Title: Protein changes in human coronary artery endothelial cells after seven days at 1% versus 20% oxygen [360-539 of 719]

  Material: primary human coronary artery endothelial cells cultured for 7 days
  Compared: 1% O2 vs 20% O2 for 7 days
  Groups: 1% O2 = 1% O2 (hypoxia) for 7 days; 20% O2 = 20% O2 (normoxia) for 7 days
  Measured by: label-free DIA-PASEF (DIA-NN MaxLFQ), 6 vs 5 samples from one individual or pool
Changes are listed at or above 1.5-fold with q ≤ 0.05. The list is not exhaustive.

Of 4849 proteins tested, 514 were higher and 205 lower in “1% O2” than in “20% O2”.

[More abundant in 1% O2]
  RAB7A (Ras-related protein Rab-7a): 2.6x, 6/6 agree, q=1e-12
  TMEM87B (Transmembrane protein 87B): 2.6x, 4/4 agree, q=0.04
  SLC29A1 (Equilibrative nucleoside transporter 1): 2.5x, 6/6 agree, q=5e-08
  CLCN7 (H(+)/Cl(-) exchange transporter 7): 2.5x, 6/6 agree, q=9e-08
  LRRC8C (Volume-regulated anion channel subunit LRRC8C): 2.5x, 6/6 agree, q=1e-08
  ESAM (Endothelial cell-selective adhesion molecule): 2.5x, 6/6 agree, q=3e-12
  GABARAPL2 (Gamma-aminobutyric acid receptor-associated protein-like 2): 2.5x, 6/6 agree, q=9e-08
  CDH11 (Cadherin-11): 2.5x, 6/6 agree, q=1e-05
  SLC12A6/SLC12A4 (Solute carrier family 12 member 6): 2.5x, 4/4 agree, q=8e-06
  CLU (Clusterin): 2.5x, 6/6 agree, q=1e-05
  PTGS1 (Prostaglandin G/H synthase 1): 2.5x, 6/6 agree, q=4e-06
  TMEM192 (Transmembrane protein 192): 2.5x, 4/4 agree, q=0.001
  PDCD1LG2 (Programmed cell death 1 ligand 2): 2.5x, 4/4 agree, q=0.005
  RRAGB/RRAGA (Ras-related GTP-binding protein B): 2.4x, 6/6 agree, q=2e-05
  ITGA3 (Integrin alpha-3): 2.4x, 6/6 agree, q=5e-11
  PCDHGB5 (Protocadherin gamma-B5): 2.4x, 6/6 agree, q=0.002
  TMEM132A (Transmembrane protein 132A): 2.4x, 6/6 agree, q=0.0005
  FABP4 (Fatty acid-binding protein, adipocyte): 2.4x, 6/6 agree, q=1e-09
  SYNGR2 (Synaptogyrin-2): 2.4x, 6/6 agree, q=1e-09
  STARD3NL (STARD3 N-terminal-like protein): 2.4x, 6/6 agree, q=1e-06
  RAB32 (Ras-related protein Rab-32): 2.4x, 6/6 agree, q=7e-10
  ALDH1A1 (Aldehyde dehydrogenase 1A1): 2.4x, 6/6 agree, q=5e-11
  NCSTN (Nicastrin): 2.4x, 6/6 agree, q=4e-10
  TFPI2 (Tissue factor pathway inhibitor 2): 2.4x, 6/6 agree, q=0.005
  NRP1 (Neuropilin-1): 2.4x, 6/6 agree, q=5e-11
  SLC7A1 (High affinity cationic amino acid transporter 1): 2.4x, 6/6 agree, q=1e-06
  TNFRSF10D (Tumor necrosis factor receptor superfamily member 10D): 2.4x, 6/6 agree, q=9e-07
  GOLGA7 (Golgin subfamily A member 7): 2.4x, 6/6 agree, q=3e-07
  CCN2 (CCN family member 2): 2.4x, 6/6 agree, q=7e-10
  ATP1A1 (Sodium/potassium-transporting ATPase subunit alpha-1): 2.4x, 6/6 agree, q=2e-13
  SNX17 (Sorting nexin-17): 2.4x, 6/6 agree, q=3e-08
  BGN (Biglycan): 2.3x, 6/6 agree, q=6e-08
  SPNS1 (Protein spinster homolog 1): 2.3x, 5/5 agree, q=7e-06
  ANTXR2 (Anthrax toxin receptor 2): 2.3x, 6/6 agree, q=1e-08
  EPHA2 (Ephrin type-A receptor 2): 2.3x, 6/6 agree, q=4e-11
  FAT4 (Protocadherin Fat 4): 2.3x, 6/6 agree, q=0.005
  ECE1 (Endothelin-converting enzyme 1): 2.3x, 6/6 agree, q=2e-12
  JAM3 (Junctional adhesion molecule C): 2.3x, 6/6 agree, q=7e-10
  PLD3 (5'-3' exonuclease PLD3): 2.3x, 6/6 agree, q=2e-10
  RRAGC (Ras-related GTP-binding protein C): 2.3x, 6/6 agree, q=2e-09
  DAG1 (Dystroglycan 1): 2.3x, 6/6 agree, q=5e-06
  EFEMP1 (EGF-containing fibulin-like extracellular matrix protein 1): 2.3x, 6/6 agree, q=1e-11
  ATP2B1 (Plasma membrane calcium-transporting ATPase 1): 2.3x, 6/6 agree, q=2e-08
  WARS1 (Tryptophan--tRNA ligase, cytoplasmic): 2.3x, 6/6 agree, q=5e-12
  RELL1 (RELT-like protein 1): 2.2x, 6/6 agree, q=0.004
  SRGN (Serglycin): 2.2x, 6/6 agree, q=5e-06
  CCN1 (CCN family member 1): 2.2x, 6/6 agree, q=5e-07
  MSRA (Mitochondrial peptide methionine sulfoxide reductase): 2.2x, 4/4 agree, q=0.02
  QSOX1 (Sulfhydryl oxidase 1): 2.2x, 6/6 agree, q=1e-07
  PCYT2 (Ethanolamine-phosphate cytidylyltransferase): 2.2x, 6/6 agree, q=3e-06
  ESM1 (Endothelial cell-specific molecule 1): 2.2x, 6/6 agree, q=6e-07
  STX6 (Syntaxin-6): 2.2x, 6/6 agree, q=1e-05
  ANPEP (Aminopeptidase N): 2.2x, 6/6 agree, q=6e-13
  IGF2 (Insulin-like growth factor 2): 2.2x, 6/6 agree, q=2e-06
  SLC1A5 (Neutral amino acid transporter B(0)): 2.2x, 6/6 agree, q=4e-08
  DNAJC5 (DnaJ homolog subfamily C member 5): 2.1x, 5/5 agree, q=0.03
  TBPL1 (TATA box-binding protein-like 1): 2.1x, 4/4 agree, q=0.03
  COL8A1 (Collagen alpha-1(VIII) chain): 2.1x, 6/6 agree, q=6e-08
  TEK (Angiopoietin-1 receptor): 2.1x, 6/6 agree, q=3e-08
  HMOX1 (Heme oxygenase 1): 2.1x, 6/6 agree, q=9e-11
  STX3 (Syntaxin-3): 2.1x, 6/6 agree, q=0.0006
  PSPH (Phosphoserine phosphatase): 2.1x, 6/6 agree, q=2e-08
  RABAC1 (Prenylated Rab acceptor protein 1): 2.1x, 4/4 agree, q=0.004
  TOM1 (Target of Myb1 membrane trafficking protein): 2.1x, 6/6 agree, q=9e-10
  GDF15 (Growth/differentiation factor 15): 2.1x, 6/6 agree, q=2e-06
  NSDHL (Sterol-4-alpha-carboxylate 3-dehydrogenase, decarboxylating): 2.1x, 6/6 agree, q=1e-11
  M6PR (Cation-dependent mannose-6-phosphate receptor): 2.1x, 6/6 agree, q=4e-07
  GOLPH3L (Golgi phosphoprotein 3-like): 2.1x, 6/6 agree, q=3e-05
  ERG28 (Ergosterol biosynthetic protein 28 homolog): 2.1x, 6/6 agree, q=0.0007
  SPG21 (Maspardin): 2.1x, 6/6 agree, q=0.001
  UAP1L1 (UDP-N-acetylhexosamine pyrophosphorylase-like protein 1): 2.1x, 6/6 agree, q=1e-07
  TGFB1 (Transforming growth factor beta-1 proprotein): 2.1x, 6/6 agree, q=1e-06
  PODXL (Podocalyxin): 2x, 6/6 agree, q=1e-10
  GPR108 (Protein GPR108): 2x, 6/6 agree, q=1e-06
  CDH2 (Cadherin-2): 2x, 6/6 agree, q=9e-08
  TXNDC5 (Thioredoxin domain-containing protein 5): 2x, 6/6 agree, q=7e-12
  OPTN (Optineurin): 2x, 6/6 agree, q=2e-09
  TOLLIP (Toll-interacting protein): 2x, 6/6 agree, q=4e-08
  PSAT1 (Phosphoserine aminotransferase): 2x, 6/6 agree, q=8e-08
  SCARB2 (Lysosome membrane protein 2): 2x, 6/6 agree, q=3e-11
  FDPS (Farnesyl pyrophosphate synthase): 2x, 6/6 agree, q=5e-10
  TRIM47 (E3 ubiquitin-protein ligase TRIM47): 2x, 6/6 agree, q=1e-06
  PBXIP1 (Pre-B-cell leukemia transcription factor-interacting protein 1): 2x, 6/6 agree, q=3e-09
  ATP6V0A1 (V-type proton ATPase 116 kDa subunit a 1): 2x, 6/6 agree, q=5e-05
  COLGALT1 (Procollagen galactosyltransferase 1): 2x, 6/6 agree, q=1e-11
  BORCS6 (BLOC-1-related complex subunit 6): 2x, 3/3 agree, q=0.03
  STING1 (Stimulator of interferon genes protein): 2x, 6/6 agree, q=6e-08
  CC2D1B (Coiled-coil and C2 domain-containing protein 1B): 2x, 6/6 agree, q=0.003
  RAB9A (Ras-related protein Rab-9A): 2x, 6/6 agree, q=5e-06
  MMP1 (Interstitial collagenase): 2x, 6/6 agree, q=6e-06
  MYOF (Myoferlin): 2x, 6/6 agree, q=1e-11
  ARL8B (ADP-ribosylation factor-like protein 8B): 2x, 6/6 agree, q=2e-08
  SLC9A1 (Sodium/hydrogen exchanger 1): 2x, 6/6 agree, q=0.002
  PLXNB2 (Plexin-B2): 2x, 6/6 agree, q=2e-05
  PARP9 (Protein mono-ADP-ribosyltransferase PARP9): 2x, 6/6 agree, q=0.0009
  SLC39A14 (Metal cation symporter ZIP14): 1.9x, 6/6 agree, q=0.001
  RBM3 (RNA-binding protein 3): 1.9x, 6/6 agree, q=1e-05
  PLXND1 (Plexin-D1): 1.9x, 6/6 agree, q=4e-10
  EPHB2 (Ephrin type-B receptor 2): 1.9x, 6/6 agree, q=0.0002
  ERLEC1 (Endoplasmic reticulum lectin 1): 1.9x, 6/6 agree, q=4e-06
  JAG1 (Protein jagged-1): 1.9x, 6/6 agree, q=0.0006
  ATP6V0D1 (V-type proton ATPase subunit d 1): 1.9x, 6/6 agree, q=8e-10
  CXADR (Coxsackievirus and adenovirus receptor): 1.9x, 6/6 agree, q=0.0004
  LRRC8A (Volume-regulated anion channel subunit LRRC8A): 1.9x, 6/6 agree, q=4e-07
  ACACA (Acetyl-CoA carboxylase 1): 1.9x, 6/6 agree, q=1e-08
  GSTZ1 (Maleylacetoacetate isomerase): 1.9x, 6/6 agree, q=1e-06
  RAB33B (Ras-related protein Rab-33B): 1.9x, 6/6 agree, q=4e-06
  LAMTOR5 (Ragulator complex protein LAMTOR5): 1.9x, 6/6 agree, q=0.0005
  CMIP (C-Maf-inducing protein): 1.9x, 4/4 agree, q=0.006
  DNAJB14 (DnaJ homolog subfamily B member 14): 1.9x, 6/6 agree, q=0.04
  ENG (Endoglin): 1.9x, 6/6 agree, q=5e-09
  HSPA13 (Heat shock 70 kDa protein 13): 1.9x, 6/6 agree, q=4e-07
  ACSL3 (Fatty acid CoA ligase Acsl3): 1.9x, 6/6 agree, q=2e-10
  JTB (Protein JTB): 1.9x, 3/3 agree, q=0.0001
  KIDINS220 (Kinase D-interacting substrate of 220 kDa): 1.9x, 6/6 agree, q=0.008
  TMEM63B (Mechanosensitive cation channel TMEM63B): 1.9x, 3/3 agree, q=0.009
  C4A (Complement C4-A): 1.9x, 6/6 agree, q=6e-05
  CSGALNACT2 (Chondroitin sulfate N-acetylgalactosaminyltransferase 2): 1.9x, 5/5 agree, q=0.004
  PTP4A2 (Protein tyrosine phosphatase type IVA 2): 1.9x, 6/6 agree, q=0.04
  HLA-B/HLA-A/HLA-C (HLA class I histocompatibility antigen, B alpha chain): 1.9x, 6/6 agree, q=0.0001
  NAPA (Alpha-soluble NSF attachment protein): 1.9x, 6/6 agree, q=8e-12
  PTP4A1 (Protein tyrosine phosphatase type IVA 1): 1.9x, 6/6 agree, q=4e-05
  LAMTOR3 (Ragulator complex protein LAMTOR3): 1.9x, 6/6 agree, q=4e-07
  B2M (Beta-2-microglobulin): 1.9x, 6/6 agree, q=3e-05
  STX7 (Syntaxin-7): 1.9x, 6/6 agree, q=1e-07
  BST1 (ADP-ribosyl cyclase/cyclic ADP-ribose hydrolase 2): 1.9x, 6/6 agree, q=9e-06
  ASNS (Asparagine synthetase [glutamine-hydrolyzing]): 1.8x, 6/6 agree, q=3e-06
  ZFYVE1 (Zinc finger FYVE domain-containing protein 1): 1.8x, 6/6 agree, q=0.0006
  RRAGA (Ras-related GTP-binding protein A): 1.8x, 6/6 agree, q=1e-06
  SLC35B2 (Adenosine 3'-phospho 5'-phosphosulfate transporter 1): 1.8x, 6/6 agree, q=2e-05

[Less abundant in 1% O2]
  DCAF13 (DDB1- and CUL4-associated factor 13): 1.6x, 5/5 agree, q=0.004
  TALDO1 (Transaldolase): 1.6x, 6/6 agree, q=2e-09
  NOL11 (Nucleolar protein 11): 1.6x, 6/6 agree, q=0.008
  DRAP1 (Dr1-associated corepressor): 1.6x, 6/6 agree, q=3e-05
  BZW1 (eIF5-mimic protein 2): 1.6x, 6/6 agree, q=3e-08
  RTF2 (Replication termination factor 2): 1.6x, 6/6 agree, q=0.02
  METTL1 (tRNA (guanine-N(7)-)-methyltransferase): 1.6x, 3/3 agree, q=0.05
  DNTTIP2 (Deoxynucleotidyltransferase terminal-interacting protein 2): 1.6x, 6/6 agree, q=0.002
  EMG1 (Ribosomal RNA small subunit methyltransferase NEP1): 1.6x, 6/6 agree, q=0.0004
  UTP4 (U3 small nucleolar RNA-associated protein 4 homolog): 1.6x, 5/5 agree, q=0.001
  NAGLU (Alpha-N-acetylglucosaminidase): 1.6x, 6/6 agree, q=4e-05
  TBL3 (Transducin beta-like protein 3): 1.6x, 6/6 agree, q=0.0002
  NGDN (Neuroguidin): 1.6x, 6/6 agree, q=0.0005
  NUP50 (Nuclear pore complex protein Nup50): 1.5x, 6/6 agree, q=3e-06
  HSP90AB4P (Putative heat shock protein HSP 90-beta 4): 1.5x, 6/6 agree, q=0.0009
  PWP2 (Periodic tryptophan protein 2 homolog): 1.5x, 6/6 agree, q=0.008
  COTL1 (Coactosin-like protein): 1.5x, 6/6 agree, q=8e-09
  CHCHD2 (Coiled-coil-helix-coiled-coil-helix domain-containing protein 2): 1.5x, 4/5 agree, q=0.007
  L3HYPDH (Trans-3-hydroxy-L-proline dehydratase): 1.5x, 6/6 agree, q=7e-07
  MRC2 (C-type mannose receptor 2): 1.5x, 6/6 agree, q=1e-05
  CRYL1 (Lambda-crystallin homolog): 1.5x, 6/6 agree, q=2e-05
  CDH13 (Cadherin-13): 1.5x, 6/6 agree, q=3e-05
  FYTTD1 (UAP56-interacting factor): 1.5x, 4/4 agree, q=0.01
  DCUN1D5 (DCN1-like protein 5): 1.5x, 6/6 agree, q=0.004
  PYGL (Glycogen phosphorylase, liver form): 1.5x, 6/6 agree, q=6e-07
  SMCHD1 (Structural maintenance of chromosomes flexible hinge domain-containing protein 1): 1.5x, 6/6 agree, q=0.002
  DRG1 (Developmentally-regulated GTP-binding protein 1): 1.5x, 6/6 agree, q=4e-07
  BCAR1 (Breast cancer anti-estrogen resistance protein 1): 1.5x, 6/6 agree, q=2e-05
  SCD5 (Stearoyl-CoA desaturase 5): 1.5x, 5/5 agree, q=0.01
  BID (BH3-interacting domain death agonist): 1.5x, 6/6 agree, q=0.0001
  DDX10 (Probable ATP-dependent RNA helicase DDX10): 1.5x, 3/3 agree, q=0.01
  AGA (N(4)-(beta-N-acetylglucosaminyl)-L-asparaginase): 1.5x, 5/5 agree, q=0.0002
  PCNA (Proliferating cell nuclear antigen): 1.5x, 6/6 agree, q=3e-08
  MRPL53 (Large ribosomal subunit protein mL53): 1.5x, 6/6 agree, q=0.0005
  TBC1D2B (TBC1 domain family member 2B): 1.5x, 5/5 agree, q=0.007
  HNRNPAB (Heterogeneous nuclear ribonucleoprotein A/B): 1.5x, 6/6 agree, q=1e-08
  RBM17 (Splicing factor 45): 1.5x, 6/6 agree, q=2e-06
  WDR75 (WD repeat-containing protein 75): 1.5x, 5/6 agree, q=0.009
  NOP9 (Nucleolar protein 9): 1.5x, 6/6 agree, q=0.01
  MCC (Colorectal mutant cancer protein): 1.5x, 6/6 agree, q=0.01
  FHL1 (Four and a half LIM domains protein 1): 1.5x, 6/6 agree, q=4e-06
  TMEM167A (Protein kish-A): 1.5x, 6/6 agree, q=0.002
  GLRX (Glutaredoxin-1): 1.5x, 6/6 agree, q=0.01
  TSR1 (Pre-rRNA-processing protein TSR1 homolog): 1.5x, 6/6 agree, q=0.001
  BAG2 (BAG family molecular chaperone regulator 2): 1.5x, 6/6 agree, q=0.0001
  CRYZL1 (Quinone oxidoreductase-like protein 1): 1.5x, 6/6 agree, q=0.009
  MSH6 (DNA mismatch repair protein Msh6): 1.5x, 6/6 agree, q=0.01
  ERGIC1 (Endoplasmic reticulum-Golgi intermediate compartment protein 1): 1.5x, 6/6 agree, q=0.0001
  CBX1 (Chromobox protein homolog 1): 1.5x, 5/5 agree, q=0.02
  UTP18 (U3 small nucleolar RNA-associated protein 18 homolog): 1.5x, 6/6 agree, q=0.006